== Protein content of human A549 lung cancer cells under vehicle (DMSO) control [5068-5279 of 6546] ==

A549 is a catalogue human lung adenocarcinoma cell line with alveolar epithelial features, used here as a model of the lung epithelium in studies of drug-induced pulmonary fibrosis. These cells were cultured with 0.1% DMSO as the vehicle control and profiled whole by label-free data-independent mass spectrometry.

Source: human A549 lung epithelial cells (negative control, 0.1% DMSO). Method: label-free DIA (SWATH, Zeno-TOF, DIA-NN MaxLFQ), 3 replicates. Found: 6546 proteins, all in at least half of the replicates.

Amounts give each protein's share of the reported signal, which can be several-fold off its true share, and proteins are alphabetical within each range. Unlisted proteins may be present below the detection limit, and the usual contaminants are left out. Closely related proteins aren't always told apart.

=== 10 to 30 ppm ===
- ADO
- AGGF1
- AKT3
- AKTIP
- ALS2
- ANAPC10
- ANKMY2
- ANKRD27
- ANKRD52
- AP4B1
- ARHGAP21
- ARHGEF12
- ARID4B
- ARL5B
- ARL8A
- ARMC6
- ARMC9
- ASRGL1
- ATAD2
- ATG2A
- ATL1
- ATM
- AURKB
- B3GALT6
- BCAP29
- BCL9L
- BRD3
- C2orf76
- CBL
- CCDC134
- CDC37L1
- CDK5RAP1
- CELSR1
- CENPC
- CEP41
- CHLSN
- CHPT1
- CLEC3B
- CNNM3
- CNOT11
- CSTF2T
- DCAF11
- DDHD1
- DENND11
- DGUOK
- DHRSX
- DOCK10
- DTX2
- DUSP4
- DYNC2H1
- ECSIT
- EDEM3
- ELF1
- ELP6
- ERO1B
- FAM120B
- FAM83D
- FARP1
- FBXL6
- FBXL8
- FBXO21
- FCSK
- FGD4
- FGFR4
- FLVCR2
- FUCA2
- FZD7
- GAN
- GCFC2
- GID8
- GPR39
- GTPBP6
- HOMER3
- IFT81
- INTS4
- INTS6
- ITM2C
- KATNIP
- KCTD3
- KDM5C
- KHNYN
- KIF13A
- KYAT1
- LAGE3
- LTBR
- MAEA
- MAN1A2
- MAPK9
- MARF1
- MARS2
- MCUR1
- MED17
- MED25
- MGAT4B
- MGRN1
- MIEF1
- MPHOSPH8
- MRTFA
- MTMR9
- MUL1
- MYO10
- NAAA
- NAF1
- NAPRT
- NBEA
- NBEAL2
- NCK2
- NCKIPSD
- NDFIP1
- NIBAN1
- NKIRAS2
- NMNAT1
- NSMCE1
- NSMCE2
- NSMCE4A
- NUBPL
- OARD1
- OSBPL2
- OSGEPL1
- PALM2AKAP2
- PATJ
- PDPK1
- PEG10
- PFKFB1
- PHF3
- PIK3CB
- PLA2G15
- PLK1
- POLB
- POLE
- POLR3E
- POTEI
- PPP1R12C
- PPP1R37
- PPP3CB
- PRKAA2
- PRPF18
- QPCTL
- RAB31
- RAD18
- RALGAPA2
- RANBP6
- RANGRF
- RB1CC1
- REPS1
- RNASEL
- RNF114
- RNF2
- RSPRY1
- SDC4
- SDF2
- SHARPIN
- SIRT3
- SIRT5
- SLC19A1
- SLC25A32
- SLC2A6
- SLC38A10
- SLC45A4
- SLC49A4
- SLC6A15
- SLFN5
- SLMAP
- SLU7
- SMC6
- SNAP29
- SOS1
- STARD10
- STEEP1
- SYNJ2
- SYNRG
- TAF2
- TBC1D22B
- TBC1D24
- TBC1D8B
- TBP
- TEFM
- TFAP2A
- TGS1
- TMEM104
- TMEM120A
- TMEM201
- TMEM209
- TMEM237
- TMEM87A
- TOP3B
- TRAPPC11
- TRAPPC8
- TRAPPC9
- TRMT61B
- TRPT1
- TSEN54
- TSSC4
- TTC33
- UBE2C
- UBL7
- USF2
- USP12/USP46
- VPS13A
- VPS39
- WDR20
- WDR73
- WDR81
- WIZ
- ZBTB7A
- ZFYVE1
- ZMYM4
- ZMYND11
- ZNF148
- ZNF330
- ZNF384
- ZNF687